**RHTO_08045, Branched-chain-amino-acid aminotransferase, Rhodotorula toruloides**

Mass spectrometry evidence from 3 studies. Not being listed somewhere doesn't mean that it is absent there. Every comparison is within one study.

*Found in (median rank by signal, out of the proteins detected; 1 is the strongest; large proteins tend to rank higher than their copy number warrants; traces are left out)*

- cultured cells  rank 310 of 2800 (3 studies, 210 to 550)

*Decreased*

- Rhodotorula toruloides CBS 14 cells grown in batch bioreactor cultures under nitrogen limitation; xylose vs glucose as sole carbon source: 1.7× (n=3)
- Rhodotorula toruloides cells grown on xylose in batch bioreactors; 120 h stationary phase vs 48 h exponential phase: 1.8× (n=3)
- Rhodotorula toruloides cells grown on xylose in batch bioreactors; 168 h late stationary phase vs 48 h exponential phase: 1.7× (n=3)